# Tropomodulin-4 (Tmod4) in Mus musculus [Q9JLH8]

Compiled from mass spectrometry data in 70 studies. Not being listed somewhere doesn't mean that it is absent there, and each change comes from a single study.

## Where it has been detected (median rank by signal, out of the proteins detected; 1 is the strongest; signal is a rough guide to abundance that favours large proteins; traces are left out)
- plantaris muscle | #38 of 300 (1 study)
- triceps brachii muscle | #140 of 2000 (1 study)
- quadriceps muscle | #180 of 3100 (3 studies, 130 to 250)
- skeletal muscle fibers | #130 of 1500 (3 studies, 91 to 230)
- gastrocnemius muscle | #190 of 2700 (7 studies, 110 to 430)
- extensor digitorum longus muscle | #220 of 3400 (2 studies, 200 to 240)
- muscle-tendon junction | #230 of 3400 (1 study)
- muscle | #240 of 3500 (3 studies, 210 to 240)
- skeletal muscle | #260 of 3300 (15 studies, middle half 190 to 400)
- tibialis anterior muscle | #200 of 1900 (4 studies, 120 to 350)
- soleus muscle | #360 of 3300 (8 studies, middle half 330 to 400)
- flexor digitorum brevis muscle | #330 of 1700 (1 study)
- diaphragm | #700 of 6100 (1 study)
- tendon | #580 of 3600 (1 study)
- right ventricle | #1200 of 4900 (1 study)
- cardiomyocytes | #1700 of 5500 (3 studies, 220 to 1800)
- left ventricle | #1700 of 4800 (3 studies, 1200 to 2300)
- heart left ventricle | #1900 of 5100 (1 study)
- heart | #1800 of 4600 (17 studies, middle half 1300 to 2300)
- rectus femoris muscle | #1500 of 2700 (1 study)
- cytotoxic T cells | #3100 of 6800 (2 studies, 2900 to 3200)
- pelvis | #3500 of 6100 (1 study)
- forearm bone | #4400 of 6400 (1 study)

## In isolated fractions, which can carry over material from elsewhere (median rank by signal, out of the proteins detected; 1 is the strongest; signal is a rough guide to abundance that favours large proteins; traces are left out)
- skeletal muscle, insoluble fraction | #86 of 1800 (1 study)
- triceps brachii muscle, myofibrillar fraction | #71 of 460 (1 study)
- skeletal muscle, myofibrillar fraction | #160 of 1100 (1 study)
- triceps brachii muscle, soluble fraction | #220 of 720 (1 study)

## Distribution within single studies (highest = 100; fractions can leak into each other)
- skeletal muscle 100, muscle-tendon junction 89, tendon 25
- skeletal muscle 100, heart 7
- paw skin 100, sciatic nerve 77

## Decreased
- gastrocnemius muscle of adult male mice; COX10 knockout vs wild type: 2.5× (n=3)
- heart tissue of mice; heterozygous Chchd10 mutant knock-in vs wild type: 1.7× (n=4)
- hearts of mice; Rbm20-R636Q homozygous (DCM) vs wild type, both given PBS: 1.8× (n=4)
- right ventricle of adult mice; high-fat diet, L-NAME and chronic hypoxia vs standard chow diet: 2× (n=4)
- right ventricle of adult mice; chronic hypoxia vs standard chow diet (normoxia): 1.9× (n=4)
- right ventricle of adult mice; chronic hypoxia added to high-fat diet and L-NAME vs high-fat diet and L-NAME alone: 1.6× (n=5)

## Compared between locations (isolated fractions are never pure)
- myosin-heavy-chain-immunolabeled, laser-microdissected skeletal muscle fibers from soleus and tibialis anterior of wild-type mice; type IIb vs type I fibers: 1.7× higher (n=15)
- soleus muscle of mice, dissected into parts; tendon vs central muscle: 4× lower (n=4)
- soleus muscle of mice, dissected into parts; tendon vs muscle-tendon junction: 3.7× lower (n=4)